Title: Glycine max LOC100791472, Signal recognition particle subunit SRP72

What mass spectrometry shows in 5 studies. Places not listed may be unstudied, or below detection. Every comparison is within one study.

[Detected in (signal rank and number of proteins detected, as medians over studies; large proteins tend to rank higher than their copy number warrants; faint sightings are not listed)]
alternative protein food — #1000 of 4300 (1 study)
seed — #1200 of 3500 (1 study)
radicle — #1300 of 3100 (1 study)
root — #2800 of 5500 (1 study)
leaf — #3200 of 7200 (1 study)